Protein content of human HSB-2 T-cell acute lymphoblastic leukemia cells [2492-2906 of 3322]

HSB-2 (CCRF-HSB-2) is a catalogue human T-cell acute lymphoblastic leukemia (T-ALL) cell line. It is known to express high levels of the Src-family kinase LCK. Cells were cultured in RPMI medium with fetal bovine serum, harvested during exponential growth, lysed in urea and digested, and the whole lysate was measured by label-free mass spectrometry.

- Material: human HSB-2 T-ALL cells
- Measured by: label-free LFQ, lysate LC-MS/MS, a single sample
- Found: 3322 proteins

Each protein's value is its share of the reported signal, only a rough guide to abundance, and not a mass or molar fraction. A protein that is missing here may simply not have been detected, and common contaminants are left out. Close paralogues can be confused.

- TEX10 (Testis-expressed protein 10) | 16 ppm
- MYD88 (Myeloid differentiation primary response protein MyD88) | 15 ppm
- PRKD2/PRKD1/CDKL1/… (Serine/threonine-protein kinase D2) | 15 ppm
- EIF2B2 (Translation initiation factor eIF2B subunit beta) | 15 ppm
- MBD2 (Methyl-CpG-binding domain protein 2) | 15 ppm
- RBM33 (RNA-binding protein 33) | 15 ppm
- DCAF7 (DDB1- and CUL4-associated factor 7) | 15 ppm
- NACC1 (Nucleus accumbens-associated protein 1) | 15 ppm
- SUMF2 (Inactive C-alpha-formylglycine-generating enzyme 2) | 15 ppm
- RHEB (GTP-binding protein Rheb) | 15 ppm
- POGLUT3 (Protein O-glucosyltransferase 3) | 15 ppm
- NDUFB1 (NADH dehydrogenase [ubiquinone] 1 beta subcomplex subunit 1) | 15 ppm
- PTK7 (Inactive tyrosine-protein kinase 7) | 15 ppm
- PIK3R4 (Phosphoinositide 3-kinase regulatory subunit 4) | 15 ppm
- EXOSC8 (Exosome complex component RRP43) | 15 ppm
- EXOC1 (Exocyst complex component 1) | 15 ppm
- SNX27 (Sorting nexin-27) | 15 ppm
- MIS18A (Protein Mis18-alpha) | 15 ppm
- UGDH (UDP-glucose 6-dehydrogenase) | 15 ppm
- ISY1 (Pre-mRNA-splicing factor ISY1 homolog) | 15 ppm
- HMBS (Porphobilinogen deaminase) | 15 ppm
- RBM7 (RNA-binding protein 7) | 15 ppm
- TCF20 (Transcription factor 20) | 15 ppm
- WASHC2A/WASHC2C (WASH complex subunit 2A) | 15 ppm
- EXOC8 (Exocyst complex component 8) | 15 ppm
- RAB1A (Ras-related protein Rab-1A) | 15 ppm
- SMYD5 (Protein-lysine N-trimethyltransferase SMYD5) | 15 ppm
- GON7 (EKC/KEOPS complex subunit GON7) | 15 ppm
- MRPL49 (Large ribosomal subunit protein mL49) | 15 ppm
- QTRT1 (Queuine tRNA-ribosyltransferase catalytic subunit 1) | 15 ppm
- RAB8B/RAB15 (Ras-related protein Rab-8B) | 15 ppm
- NOP14 (Nucleolar protein 14) | 15 ppm
- ZFP91 (E3 ubiquitin-protein ligase ZFP91) | 15 ppm
- PIGS (GPI-anchor transamidase component PIGS) | 15 ppm
- DPP9 (Dipeptidyl peptidase 9) | 15 ppm
- MOGS (Mannosyl-oligosaccharide glucosidase) | 15 ppm
- PSD4 (PH and SEC7 domain-containing protein 4) | 15 ppm
- BCL7A/BCL7B (B-cell CLL/lymphoma 7 protein family member A) | 15 ppm
- RTCA (RNA 3'-terminal phosphate cyclase) | 15 ppm
- ABCF3 (ATP-binding cassette sub-family F member 3) | 15 ppm
- RAB5A (Ras-related protein Rab-5A) | 15 ppm
- MMAB (Corrinoid adenosyltransferase MMAB) | 15 ppm
- UAP1L1 (UDP-N-acetylhexosamine pyrophosphorylase-like protein 1) | 15 ppm
- ZNF598 (E3 ubiquitin-protein ligase ZNF598) | 15 ppm
- ZGPAT (Zinc finger CCCH-type with G patch domain-containing protein) | 15 ppm
- SH3GL1/SH3GL2 (Endophilin-A2) | 15 ppm
- ORMDL3/ORMDL1 (ORM1-like protein 3) | 15 ppm
- LUC7L (Putative RNA-binding protein Luc7-like 1) | 15 ppm
- LIMA1 (LIM domain and actin-binding protein 1) | 15 ppm
- DTX3L (E3 ubiquitin-protein ligase DTX3L) | 15 ppm
- EHMT1 (Histone-lysine N-methyltransferase EHMT1) | 15 ppm
- HSDL1 (Inactive hydroxysteroid dehydrogenase-like protein 1) | 15 ppm
- CD3G (T-cell surface glycoprotein CD3 gamma chain) | 15 ppm
- SRP19 (Signal recognition particle 19 kDa protein) | 15 ppm
- ADA2 (Adenosine deaminase 2) | 15 ppm
- IVNS1ABP (Influenza virus NS1A-binding protein) | 15 ppm
- SRPRA (Signal recognition particle receptor subunit alpha) | 15 ppm
- AHCTF1 (Protein ELYS) | 15 ppm
- PRIM2 (DNA primase large subunit) | 15 ppm
- SETD3 (Actin-histidine N-methyltransferase) | 15 ppm
- LARS2 (Leucine--tRNA ligase, mitochondrial) | 15 ppm
- MRPL18 (Large ribosomal subunit protein uL18m) | 14 ppm
- STAMBP (STAM-binding protein) | 14 ppm
- RNGTT (mRNA-capping enzyme) | 14 ppm
- LPP (Lipoma-preferred partner) | 14 ppm
- LIN7C/LIN7A/LIN7B (Protein lin-7 homolog C) | 14 ppm
- NCBP3 (Nuclear cap-binding protein subunit 3) | 14 ppm
- CCDC25 (Coiled-coil domain-containing protein 25) | 14 ppm
- RRS1 (Ribosome biogenesis regulatory protein homolog) | 14 ppm
- DBT (Lipoamide acyltransferase component of branched-chain alpha-keto acid dehydrogenase complex, mitochondrial) | 14 ppm
- VCPIP1 (Deubiquitinating protein VCPIP1) | 14 ppm
- DAP3 (Small ribosomal subunit protein mS29) | 14 ppm
- RBBP5 (Retinoblastoma-binding protein 5) | 14 ppm
- FAHD1 (Oxaloacetate tautomerase FAHD1, mitochondrial) | 14 ppm
- APOO (MICOS complex subunit MIC26) | 14 ppm
- PIGT (GPI-anchor transamidase component PIGT) | 14 ppm
- TOE1 (Target of EGR1 protein 1) | 14 ppm
- GPHN (Gephyrin) | 14 ppm
- COLGALT1 (Procollagen galactosyltransferase 1) | 14 ppm
- COA7 (Cytochrome c oxidase assembly factor 7) | 14 ppm
- EMC8 (ER membrane protein complex subunit 8) | 14 ppm
- PHAX (Phosphorylated adapter RNA export protein) | 14 ppm
- RHOT2 (Mitochondrial Rho GTPase 2) | 14 ppm
- CCNA2 (Cyclin-A2) | 14 ppm
- COA6 (Cytochrome c oxidase assembly factor 6 homolog) | 14 ppm
- UTP15 (U3 small nucleolar RNA-associated protein 15 homolog) | 14 ppm
- ATXN2 (Ataxin-2) | 14 ppm
- WRNIP1 (ATPase WRNIP1) | 14 ppm
- CCDC86 (Coiled-coil domain-containing protein 86) | 14 ppm
- TUBGCP3 (Gamma-tubulin complex component 3) | 14 ppm
- ACOT9 (Acyl-coenzyme A thioesterase 9, mitochondrial) | 14 ppm
- AP1S1 (AP-1 complex subunit sigma-1A) | 14 ppm
- FAM107B (Protein FAM107B) | 14 ppm
- POP1 (Ribonucleases P/MRP protein subunit POP1) | 14 ppm
- PIN4 (Peptidyl-prolyl cis-trans isomerase NIMA-interacting 4) | 14 ppm
- VAV1 (Proto-oncogene vav) | 14 ppm
- WDR44 (WD repeat-containing protein 44) | 14 ppm
- PGM2L1 (Glucose 1,6-bisphosphate synthase) | 14 ppm
- NME7 (Nucleoside diphosphate kinase homolog 7) | 14 ppm
- SH3GLB2 (Endophilin-B2) | 14 ppm
- NTPCR (Cancer-related nucleoside-triphosphatase) | 14 ppm
- IREB2 (Iron-responsive element-binding protein 2) | 14 ppm
- PUS1 (Pseudouridylate synthase 1 homolog) | 14 ppm
- GOLPH3 (Golgi phosphoprotein 3) | 14 ppm
- MEPCE (7SK snRNA methylphosphate capping enzyme) | 14 ppm
- IMP3 (U3 small nucleolar ribonucleoprotein protein IMP3) | 14 ppm
- EIF1AD (Probable RNA-binding protein EIF1AD) | 14 ppm
- DCUN1D5 (DCN1-like protein 5) | 14 ppm
- COA4 (Cytochrome c oxidase assembly factor 4 homolog, mitochondrial) | 14 ppm
- LSG1 (Large subunit GTPase 1 homolog) | 14 ppm
- PTRHD1 (Putative peptidyl-tRNA hydrolase PTRHD1) | 14 ppm
- CCNB1 (G2/mitotic-specific cyclin-B1) | 14 ppm
- CDK9 (Cyclin-dependent kinase 9) | 14 ppm
- TRAF3IP3 (TRAF3-interacting JNK-activating modulator) | 14 ppm
- TRIP6 (Thyroid receptor-interacting protein 6) | 14 ppm
- ANAPC7 (Anaphase-promoting complex subunit 7) | 14 ppm
- PDLIM7 (PDZ and LIM domain protein 7) | 14 ppm
- TMED8 (Protein TMED8) | 14 ppm
- DERL1 (Derlin-1) | 14 ppm
- RFLNB (Refilin-B) | 14 ppm
- VPS37B (Vacuolar protein sorting-associated protein 37B) | 14 ppm
- LDB1/LDB2 (LIM domain-binding protein 1) | 14 ppm
- FECH (Ferrochelatase, mitochondrial) | 14 ppm
- SOAT1 (Sterol O-acyltransferase 1) | 14 ppm
- COMMD3 (COMM domain-containing protein 3) | 14 ppm
- NOL11 (Nucleolar protein 11) | 14 ppm
- MYO1F (Unconventional myosin-If) | 14 ppm
- WDR11 (WD repeat-containing protein 11) | 13 ppm
- LIME1 (Lck-interacting transmembrane adapter 1) | 13 ppm
- MPI (Mannose-6-phosphate isomerase) | 13 ppm
- LRPAP1 (Alpha-2-macroglobulin receptor-associated protein) | 13 ppm
- GMPPB (Mannose-1-phosphate guanylyltransferase catalytic subunit beta) | 13 ppm
- DNAJC5 (DnaJ homolog subfamily C member 5) | 13 ppm
- FLOT2 (Flotillin-2) | 13 ppm
- MRPS12 (Small ribosomal subunit protein uS12m) | 13 ppm
- RP2 (Protein XRP2) | 13 ppm
- ELOVL1 (Very long chain fatty acid elongase 1) | 13 ppm
- DLG1/DLG2 (Disks large homolog 1) | 13 ppm
- SLC7A1/SLC7A2 (High affinity cationic amino acid transporter 1) | 13 ppm
- ZNF638 (Zinc finger protein 638) | 13 ppm
- KAT7 (Histone acetyltransferase KAT7) | 13 ppm
- STK17B (Serine/threonine-protein kinase 17B) | 13 ppm
- MTMR1 (Phosphatidylinositol-3-phosphate phosphatase MTMR1) | 13 ppm
- EHMT2 (Histone-lysine N-methyltransferase EHMT2) | 13 ppm
- HMG20A (High mobility group protein 20A) | 13 ppm
- DPYD (Dihydropyrimidine dehydrogenase [NADP(+)]) | 13 ppm
- RACGAP1 (Rac GTPase-activating protein 1) | 13 ppm
- FERMT2 (Fermitin family homolog 2) | 13 ppm
- APOBEC3B/APOBEC3A (DNA dC->dU-editing enzyme APOBEC-3B) | 13 ppm
- SNF8 (Vacuolar-sorting protein SNF8) | 13 ppm
- MAP7D1 (MAP7 domain-containing protein 1) | 13 ppm
- SPIN1/SPIN3 (Spindlin-1) | 13 ppm
- UBASH3A (Ubiquitin-associated and SH3 domain-containing protein A) | 13 ppm
- TATDN1 (Deoxyribonuclease TATDN1) | 13 ppm
- MRPL47 (Large ribosomal subunit protein uL29m) | 13 ppm
- GABPB1 (GA-binding protein subunit beta-1) | 13 ppm
- SCART1 (Scavenger receptor cysteine-rich domain-containing protein SCART1) | 13 ppm
- SEL1L (Protein sel-1 homolog 1) | 13 ppm
- TNFAIP8 (Tumor necrosis factor alpha-induced protein 8) | 13 ppm
- MAD1L1 (Mitotic spindle assembly checkpoint protein MAD1) | 13 ppm
- GIT2 (ARF GTPase-activating protein GIT2) | 13 ppm
- UNG (Uracil-DNA glycosylase) | 13 ppm
- ITPK1 (Inositol-tetrakisphosphate 1-kinase) | 13 ppm
- GSPT2 (Eukaryotic peptide chain release factor GTP-binding subunit ERF3B) | 13 ppm
- CCDC43 (Coiled-coil domain-containing protein 43) | 13 ppm
- BUB1 (Mitotic checkpoint serine/threonine-protein kinase BUB1) | 13 ppm
- ADI1 (Acireductone dioxygenase) | 13 ppm
- ERCC6L (DNA excision repair protein ERCC-6-like) | 13 ppm
- BCL2L1 (Bcl-2-like protein 1) | 13 ppm
- DHX8 (ATP-dependent RNA helicase DHX8) | 13 ppm
- ACSS1 (Acetyl-coenzyme A synthetase 2-like, mitochondrial) | 13 ppm
- CASP7 (Caspase-7) | 13 ppm
- NR2C2AP (Nuclear receptor 2C2-associated protein) | 13 ppm
- FAIM (Fas apoptotic inhibitory molecule 1) | 13 ppm
- CKAP2 (Cytoskeleton-associated protein 2) | 13 ppm
- NDUFB7 (NADH dehydrogenase [ubiquinone] 1 beta subcomplex subunit 7) | 13 ppm
- TTC4 (Tetratricopeptide repeat protein 4) | 13 ppm
- RMND5A (E3 ubiquitin-protein transferase RMND5A) | 13 ppm
- BUD13 (BUD13 homolog) | 13 ppm
- MRPS25 (Small ribosomal subunit protein mS25) | 13 ppm
- RNF214 (RING finger protein 214) | 13 ppm
- STX4 (Syntaxin-4) | 13 ppm
- DNAAF10 (Dynein axonemal assembly factor 10) | 13 ppm
- ARMC6 (Armadillo repeat-containing protein 6) | 13 ppm
- GTF3C2 (General transcription factor 3C polypeptide 2) | 13 ppm
- FBXO22 (F-box only protein 22) | 13 ppm
- TAB1 (TGF-beta-activated kinase 1 and MAP3K7-binding protein 1) | 13 ppm
- SCAF11 (Protein SCAF11) | 13 ppm
- TBC1D10B (TBC1 domain family member 10B) | 12 ppm
- YJU2 (Splicing factor YJU2) | 12 ppm
- ALKBH5 (RNA demethylase ALKBH5) | 12 ppm
- APIP (Methylthioribulose-1-phosphate dehydratase) | 12 ppm
- RBM42 (RNA-binding protein 42) | 12 ppm
- DYNC1LI2 (Cytoplasmic dynein 1 light intermediate chain 2) | 12 ppm
- FIS1 (Mitochondrial fission 1 protein) | 12 ppm
- DDX10 (Probable ATP-dependent RNA helicase DDX10) | 12 ppm
- RIMOC1 (RAB7A-interacting MON1-CCZ1 complex subunit 1) | 12 ppm
- PTPRF (Receptor-type tyrosine-protein phosphatase F) | 12 ppm
- KAT8 (Histone acetyltransferase KAT8) | 12 ppm
- IFT25 (Intraflagellar transport protein 25 homolog) | 12 ppm
- NELFB (Negative elongation factor B) | 12 ppm
- ATP13A1 (Endoplasmic reticulum transmembrane helix translocase) | 12 ppm
- DRG2 (Developmentally-regulated GTP-binding protein 2) | 12 ppm
- FAM98A (Protein FAM98A) | 12 ppm
- MDC1 (Mediator of DNA damage checkpoint protein 1) | 12 ppm
- MRPL23 (Large ribosomal subunit protein uL23m) | 12 ppm
- PNO1 (RNA-binding protein PNO1) | 12 ppm
- THEM6 (Protein THEM6) | 12 ppm
- EML2 (Echinoderm microtubule-associated protein-like 2) | 12 ppm
- DDX52 (Probable ATP-dependent RNA helicase DDX52) | 12 ppm
- QTRT2 (Queuine tRNA-ribosyltransferase accessory subunit 2) | 12 ppm
- STXBP1 (Syntaxin-binding protein 1) | 12 ppm
- LRRC58 (Leucine-rich repeat-containing protein 58) | 12 ppm
- CLPB (Mitochondrial disaggregase) | 12 ppm
- TFIP11 (Tuftelin-interacting protein 11) | 12 ppm
- LRWD1 (Leucine-rich repeat and WD repeat-containing protein 1) | 12 ppm
- ADPGK (ADP-dependent glucokinase) | 12 ppm
- MRPL2 (Large ribosomal subunit protein uL2m) | 12 ppm
- LTV1 (Protein LTV1 homolog) | 12 ppm
- RNF113A/RNF113B (E3 ubiquitin-protein ligase RNF113A) | 12 ppm
- TMX3 (Protein disulfide-isomerase TMX3) | 12 ppm
- RRAGC/RRAGD (Ras-related GTP-binding protein C) | 12 ppm
- CEBPZ (CCAAT/enhancer-binding protein zeta) | 12 ppm
- ELMO2 (Engulfment and cell motility protein 2) | 12 ppm
- CAPN2 (Calpain-2 catalytic subunit) | 12 ppm
- NMD3 (60S ribosomal export protein NMD3) | 12 ppm
- ANKRD28 (Serine/threonine-protein phosphatase 6 regulatory ankyrin repeat subunit A) | 12 ppm
- CTNNA1/CTNNA2/CTNNA3 (Catenin alpha-1) | 12 ppm
- IGFBP2 (Insulin-like growth factor-binding protein 2) | 12 ppm
- TPRKB (EKC/KEOPS complex subunit TPRKB) | 12 ppm
- APOBEC3C (DNA dC->dU-editing enzyme APOBEC-3C) | 12 ppm
- TRMT1L (tRNA (guanine(27)-N(2))-dimethyltransferase) | 12 ppm
- CUSTOS (Protein CUSTOS) | 12 ppm
- MPDU1 (Mannose-P-dolichol utilization defect 1 protein) | 12 ppm
- SETD7 (Histone-lysine N-methyltransferase SETD7) | 12 ppm
- PICALM/SNAP91 (Phosphatidylinositol-binding clathrin assembly protein) | 12 ppm
- STRN4 (Striatin-4) | 12 ppm
- LPCAT1 (Lysophosphatidylcholine acyltransferase 1) | 12 ppm
- RPRD1A (Regulation of nuclear pre-mRNA domain-containing protein 1A) | 12 ppm
- LRCH4 (Leucine-rich repeat and calponin homology domain-containing protein 4) | 12 ppm
- MORF4L2 (Mortality factor 4-like protein 2) | 12 ppm
- FN3KRP (Ketosamine-3-kinase) | 12 ppm
- YME1L1 (ATP-dependent zinc metalloprotease YME1L1) | 12 ppm
- ZNRD2 (Protein ZNRD2) | 12 ppm
- ARHGAP17 (Rho GTPase-activating protein 17) | 12 ppm
- ANO6 (Anoctamin-6) | 12 ppm
- PTDSS1 (Phosphatidylserine synthase 1) | 12 ppm
- SPAG7 (Sperm-associated antigen 7) | 12 ppm
- PPWD1 (Peptidylprolyl isomerase domain and WD repeat-containing protein 1) | 12 ppm
- POLR1F (DNA-directed RNA polymerase I subunit RPA43) | 11 ppm
- RRP15 (RRP15-like protein) | 11 ppm
- PPP1R10 (Serine/threonine-protein phosphatase 1 regulatory subunit 10) | 11 ppm
- GALNT4 (Polypeptide N-acetylgalactosaminyltransferase 4) | 11 ppm
- PRXL2A (Peroxiredoxin-like 2A) | 11 ppm
- HIRIP3 (HIRA-interacting protein 3) | 11 ppm
- LARP4B (La-related protein 4B) | 11 ppm
- WDFY1 (WD repeat and FYVE domain-containing protein 1) | 11 ppm
- REEP5 (Receptor expression-enhancing protein 5) | 11 ppm
- RASA2 (Ras GTPase-activating protein 2) | 11 ppm
- IPO8 (Importin-8) | 11 ppm
- MPC2 (Mitochondrial pyruvate carrier 2) | 11 ppm
- PDHX (Pyruvate dehydrogenase protein X component, mitochondrial) | 11 ppm
- MRPL48 (Large ribosomal subunit protein mL48) | 11 ppm
- MRPS35 (Small ribosomal subunit protein mS35) | 11 ppm
- AARS2 (Alanine--tRNA ligase, mitochondrial) | 11 ppm
- OTULIN (Ubiquitin thioesterase otulin) | 11 ppm
- PANK4 (4'-phosphopantetheine phosphatase) | 11 ppm
- TUBGCP2 (Gamma-tubulin complex component 2) | 11 ppm
- HPF1 (Histone PARylation factor 1) | 11 ppm
- SYF2 (Pre-mRNA-splicing factor SYF2) | 11 ppm
- NDUFB11 (NADH dehydrogenase [ubiquinone] 1 beta subcomplex subunit 11, mitochondrial) | 11 ppm
- STRN3 (Striatin-3) | 11 ppm
- MED4 (Mediator of RNA polymerase II transcription subunit 4) | 11 ppm
- STXBP3 (Syntaxin-binding protein 3) | 11 ppm
- LMO7 (LIM domain only protein 7) | 11 ppm
- IKBKG (NF-kappa-B essential modulator) | 11 ppm
- RAD18 (E3 ubiquitin-protein ligase RAD18) | 11 ppm
- RAB5B (Ras-related protein Rab-5B) | 11 ppm
- SPTLC2 (Serine palmitoyltransferase 2) | 11 ppm
- HMCES (Abasic site processing protein HMCES) | 11 ppm
- VPS25 (Vacuolar protein-sorting-associated protein 25) | 11 ppm
- NKAP/NKAPL (NF-kappa-B-activating protein) | 11 ppm
- PAAF1 (Proteasomal ATPase-associated factor 1) | 11 ppm
- DUSP3 (Dual specificity protein phosphatase 3) | 11 ppm
- NUDT16L1 (Tudor-interacting repair regulator protein) | 11 ppm
- APOBEC3G/APOBEC3F (DNA dC->dU-editing enzyme APOBEC-3G) | 11 ppm
- SLC25A22/SLC25A18 (Mitochondrial glutamate carrier 1) | 11 ppm
- CNOT10 (CCR4-NOT transcription complex subunit 10) | 11 ppm
- OARD1 (ADP-ribose glycohydrolase OARD1) | 11 ppm
- SMPD4 (Sphingomyelin phosphodiesterase 4) | 11 ppm
- CERT1 (Ceramide transfer protein) | 11 ppm
- UBE2H (Ubiquitin-conjugating enzyme E2 H) | 11 ppm
- TTC9C (Tetratricopeptide repeat protein 9C) | 11 ppm
- GPATCH8/ZNF804A/ZNF804B (G patch domain-containing protein 8) | 11 ppm
- PRCC (Proline-rich protein PRCC) | 11 ppm
- GLMN (Glomulin) | 11 ppm
- SNAPIN (SNARE-associated protein Snapin) | 11 ppm
- HERC4 (Probable E3 ubiquitin-protein ligase HERC4) | 11 ppm
- DDI2/DDI1 (Protein DDI1 homolog 2) | 11 ppm
- CASK (Peripheral plasma membrane protein CASK) | 11 ppm
- VIRMA (Protein virilizer homolog) | 11 ppm
- ATP2B1/ATP2B3 (Plasma membrane calcium-transporting ATPase 1) | 11 ppm
- GSDMD (Gasdermin-D) | 11 ppm
- TBL2 (Transducin beta-like protein 2) | 11 ppm
- KDM2A (Lysine-specific demethylase 2A) | 11 ppm
- NDE1/NDEL1 (Nuclear distribution protein nudE homolog 1) | 11 ppm
- PPP2R5E/PPP2R5B (Serine/threonine-protein phosphatase 2A 56 kDa regulatory subunit epsilon isoform) | 11 ppm
- TAP2 (Antigen peptide transporter 2) | 11 ppm
- NADSYN1 (Glutamine-dependent NAD(+) synthetase) | 11 ppm
- GINS1 (DNA replication complex GINS protein PSF1) | 11 ppm
- CDS2 (Phosphatidate cytidylyltransferase 2) | 11 ppm
- BCKDHB (2-oxoisovalerate dehydrogenase subunit beta, mitochondrial) | 11 ppm
- SURF6 (Surfeit locus protein 6) | 11 ppm
- FRYL (Protein furry homolog-like) | 11 ppm
- VPS18 (Vacuolar protein sorting-associated protein 18 homolog) | 11 ppm
- CHCHD5 (Coiled-coil-helix-coiled-coil-helix domain-containing protein 5) | 10 ppm
- DOK2 (Docking protein 2) | 10 ppm
- ABHD17B (Alpha/beta hydrolase domain-containing protein 17B) | 10 ppm
- HOXB9 (Homeobox protein Hox-B9) | 10 ppm
- DDX51 (ATP-dependent RNA helicase DDX51) | 10 ppm
- OSBPL3 (Oxysterol-binding protein-related protein 3) | 10 ppm
- DGLUCY (D-glutamate cyclase, mitochondrial) | 10 ppm
- MRPL44 (Large ribosomal subunit protein mL44) | 10 ppm
- FNTB (Protein farnesyltransferase subunit beta) | 10 ppm
- FAHD2A (Oxaloacetate tautomerase FAHD2A, mitochondrial) | 10 ppm
- MTCH1 (Mitochondrial carrier homolog 1) | 10 ppm
- RABGGTA (Geranylgeranyl transferase type-2 subunit alpha) | 10 ppm
- ELP2 (Elongator complex protein 2) | 10 ppm
- TLK1 (Serine/threonine-protein kinase tousled-like 1) | 10 ppm
- BCL2 (Apoptosis regulator Bcl-2) | 10 ppm
- USP48 (Ubiquitin carboxyl-terminal hydrolase 48) | 10 ppm
- IKBIP (Inhibitor of nuclear factor kappa-B kinase-interacting protein) | 10 ppm
- GOSR1 (Golgi SNAP receptor complex member 1) | 10 ppm
- MED1 (Mediator of RNA polymerase II transcription subunit 1) | 10 ppm
- PRKCH/PRKCE (Protein kinase C eta type) | 10 ppm
- SFSWAP (Splicing factor, suppressor of white-apricot homolog) | 10 ppm
- NOP53 (Ribosome biogenesis protein NOP53) | 10 ppm
- MECP2 (Methyl-CpG-binding protein 2) | 10 ppm
- DHX29 (ATP-dependent RNA helicase DHX29) | 10 ppm
- TOX/TOX2/TOX3 (Thymocyte selection-associated high mobility group box protein TOX) | 10 ppm
- PLEKHA2 (Pleckstrin homology domain-containing family A member 2) | 10 ppm
- GATM (Glycine amidinotransferase, mitochondrial) | 10 ppm
- NAGA (Alpha-N-acetylgalactosaminidase) | 10 ppm
- S1PR4 (Sphingosine 1-phosphate receptor 4) | 10 ppm
- CIP2A (Protein CIP2A) | 10 ppm
- L2HGDH (L-2-hydroxyglutarate dehydrogenase, mitochondrial) | 10 ppm
- DERPC (Decreased expression in renal and prostate cancer protein) | 10 ppm
- WIPI2 (WD repeat domain phosphoinositide-interacting protein 2) | 10 ppm
- EIF4E2 (Eukaryotic translation initiation factor 4E type 2) | 10 ppm
- INA (Alpha-internexin) | 9.9 ppm
- ZFAND6 (AN1-type zinc finger protein 6) | 9.9 ppm
- SCLY (Selenocysteine lyase) | 9.9 ppm
- ZC3H13 (Zinc finger CCCH domain-containing protein 13) | 9.9 ppm
- SPC25 (Kinetochore protein Spc25) | 9.9 ppm
- SRPK2 (SRSF protein kinase 2) | 9.9 ppm
- FXR2 (RNA-binding protein FXR2) | 9.9 ppm
- MRPL54 (Large ribosomal subunit protein mL54) | 9.9 ppm
- IPO11 (Importin-11) | 9.9 ppm
- TBC1D13 (TBC1 domain family member 13) | 9.9 ppm
- RSBN1L (Lysine-specific demethylase RSBN1L) | 9.9 ppm
- FMR1 (Fragile X messenger ribonucleoprotein 1) | 9.9 ppm
- CASP6 (Caspase-6) | 9.9 ppm
- THUMPD3 (tRNA (guanine(6)-N(2))-methyltransferase THUMP3) | 9.8 ppm
- MRPL19 (Large ribosomal subunit protein bL19m) | 9.8 ppm
- TMEM209 (Transmembrane protein 209) | 9.8 ppm
- MMTAG2 (Multiple myeloma tumor-associated protein 2) | 9.8 ppm
- MARK2 (Serine/threonine-protein kinase MARK2) | 9.8 ppm
- RNF181 (E3 ubiquitin-protein ligase RNF181) | 9.8 ppm
- PPP2R5C (Serine/threonine-protein phosphatase 2A 56 kDa regulatory subunit gamma isoform) | 9.8 ppm
- SRA1 (Steroid receptor RNA activator 1) | 9.8 ppm
- DHPS (Deoxyhypusine synthase) | 9.8 ppm
- CWC22 (Pre-mRNA-splicing factor CWC22 homolog) | 9.8 ppm
- RABGAP1/RABGAP1L (Rab GTPase-activating protein 1) | 9.7 ppm
- HSD17B8 ((3R)-3-hydroxyacyl-CoA dehydrogenase) | 9.7 ppm
- NT5DC1 (5'-nucleotidase domain-containing protein 1) | 9.7 ppm
- DIMT1 (Dimethyladenosine transferase) | 9.7 ppm
- MRPL17 (Large ribosomal subunit protein bL17m) | 9.7 ppm
- MCAT (Malonyl-CoA-acyl carrier protein transacylase, mitochondrial) | 9.6 ppm
- RBM5 (RNA-binding protein 5) | 9.6 ppm
- MRPL38 (Large ribosomal subunit protein mL38) | 9.6 ppm
- ERGIC1 (Endoplasmic reticulum-Golgi intermediate compartment protein 1) | 9.6 ppm
- ZNFX1 (NFX1-type zinc finger-containing protein 1) | 9.6 ppm
- SMC5 (Structural maintenance of chromosomes protein 5) | 9.6 ppm
- BRI3BP/ARHGEF17 (BRI3-binding protein) | 9.6 ppm
- SMYD3 (Histone-lysine N-methyltransferase SMYD3) | 9.6 ppm
- CASP8 (Caspase-8) | 9.6 ppm
- VAC14 (Protein VAC14 homolog) | 9.5 ppm
- INTS14 (Integrator complex subunit 14) | 9.5 ppm
- RIOK1 (Serine/threonine-protein kinase RIO1) | 9.5 ppm
- AMPD2 (AMP deaminase 2) | 9.5 ppm
- UBE2Z (Ubiquitin-conjugating enzyme E2 Z) | 9.4 ppm
- MRPS15 (Small ribosomal subunit protein uS15m) | 9.4 ppm
- HTT (Huntingtin) | 9.4 ppm
- NFKBIB (NF-kappa-B inhibitor beta) | 9.4 ppm
- GTF3C6 (General transcription factor 3C polypeptide 6) | 9.4 ppm
- VAV2 (Guanine nucleotide exchange factor VAV2) | 9.4 ppm
- TSSC4 (U5 small nuclear ribonucleoprotein TSSC4) | 9.4 ppm
- RAI1 (Retinoic acid-induced protein 1) | 9.3 ppm
- GINS3 (DNA replication complex GINS protein PSF3) | 9.3 ppm
- RABGGTB (Geranylgeranyl transferase type-2 subunit beta) | 9.3 ppm
- MIPEP (Mitochondrial intermediate peptidase) | 9.3 ppm
- NVL (Nuclear valosin-containing protein-like) | 9.3 ppm
- ACADS (Short-chain specific acyl-CoA dehydrogenase, mitochondrial) | 9.3 ppm
- PRKAB1 (5'-AMP-activated protein kinase subunit beta-1) | 9.3 ppm
- SLU7 (Pre-mRNA-splicing factor SLU7) | 9.3 ppm
- CCNT1 (Cyclin-T1) | 9.2 ppm
- RIOX1 (Ribosomal oxygenase 1) | 9.2 ppm
- ZHX2 (Zinc fingers and homeoboxes protein 2) | 9.2 ppm
- N4BP2 (NEDD4-binding protein 2) | 9.2 ppm
- PHF10 (PHD finger protein 10) | 9.2 ppm
- RRP8 (Ribosomal RNA-processing protein 8) | 9.2 ppm
- RNF138 (E3 ubiquitin-protein ligase RNF138) | 9.2 ppm
- CDC45 (Cell division control protein 45 homolog) | 9.2 ppm
- CDC23 (Cell division cycle protein 23 homolog) | 9.2 ppm
- ELOA (Elongin-A) | 9.1 ppm